== Apolipoprotein N-acyltransferase (lnt), Pseudomonas putida [Q88DN4] ==

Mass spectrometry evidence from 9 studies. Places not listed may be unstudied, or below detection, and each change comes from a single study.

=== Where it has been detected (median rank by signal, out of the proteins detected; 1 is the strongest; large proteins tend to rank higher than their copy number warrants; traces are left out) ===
- cultured cells  rank 970 of 1900 (8 studies, middle half 840 to 1200)

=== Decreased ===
- membrane-enriched fraction of cultured Pseudomonas putida BIRD-1 ΔaepXVW mutant cells | 2-aminoethylphosphonate as sole phosphorus source vs low phosphate | quantified only in low phosphate (n=3)
- engineered Pseudomonas putida KT2440 strain 2162 cells | gacA deletion vs parent strain | 2.4× (n=4)